**UPF0538 protein C2orf76 homolog (Q9CRW3), Mus musculus**

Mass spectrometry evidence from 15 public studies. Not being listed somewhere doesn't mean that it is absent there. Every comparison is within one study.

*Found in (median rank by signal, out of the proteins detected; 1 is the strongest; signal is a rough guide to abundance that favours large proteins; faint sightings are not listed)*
- spinal cord stem cell cultures  rank 3400 of 7700 (1 study)
- embryonic stem cells  rank 3500 of 6900 (2 studies, 1300 to 5700)
- iKras PDAC cells  rank 3200 of 5100 (1 study)
- CD4+ T cells  rank 3800 of 5900 (2 studies, 3700 to 3800)
- spleen  rank 4500 of 7100 (2 studies, 3700 to 5400)
- round spermatids  rank 4600 of 7000 (1 study)

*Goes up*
- sorted male germ cells from mouse testis; early diplotene vs late pachytene spermatocytes: 2.5x (n=3)

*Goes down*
- primary B cells from mouse lymph nodes; activated vs naive: 1.8x (n=3)
- CD19+ B cells sorted from lymph nodes of adult C57BL/6 mice; LPS and IL-4 (24 h) vs naive: 2.5x (n=3)
- B cells purified from lymph nodes of adult C57BL/6 mice; anti-CD40 (40 h) vs naive: 1.7x (n=3)
- B cells purified from lymph nodes of adult C57BL/6 mice; anti-CD40 + IL-4 (40 h) vs naive: 7x (n=3)
- B cells purified from lymph nodes of adult C57BL/6 mice; anti-IgM (40 h) vs naive: 4.3x (n=3)
- B cells purified from lymph nodes of adult C57BL/6 mice; anti-IgM + anti-CD40 (40 h) vs naive: 5.4x (n=3); this study has 2 more such comparisons
- membrane fraction of bone marrow cells from INR leukemic mice co-cultured with bone marrow endothelial cells; Compound 27 Elovl1 inhibitor (7 days) vs vehicle: quantified only in 7 d vehicle (n=3)
- primary CD4+ T cells from mice transduced with an empty vector; CD3/CD28 activation for 24 h vs non-stimulated, empty vector: 1.7x (n=4)
- primary CD4+ T cells from mice transduced with an empty vector; CD3/CD28 activation for 48 h vs non-stimulated, empty vector: 1.7x (n=4)
- sorted male germ cells from mouse testis; early pachytene vs zygotene spermatocytes: 1.8x (n=3)
- subcutaneous white adipose tissue of male C57BL/6J mice; cold (5 °C) vs thermoneutral (30 °C), 3 weeks: 1.8x (n=5)
- murine T cells; hypoxia vs normoxia, wild type: 1.9x (n=4)
- in vitro polarised CD4+ T cells from spleen and lymph nodes of mice; HDAC1 knockout vs wild type, under classical Th2 polarisation: 1.5x (n=4)